Title: ATP2C1 – Calcium-transporting ATPase in Chlorocebus sabaeus [A0A0D9RDL5]

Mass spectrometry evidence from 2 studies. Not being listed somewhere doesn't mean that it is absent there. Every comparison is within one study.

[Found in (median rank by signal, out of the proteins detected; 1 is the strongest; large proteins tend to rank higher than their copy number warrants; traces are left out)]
* Vero E6 cells [no. 2600 of 4000 (1 study)]
* Vero E6 cells (Chlorocebus sabaeus with Severe acute respiratory syndrome coronavirus 2) [no. 2900 of 4300 (1 study)]
* COS-7 cells [no. 4400 of 7900 (1 study)]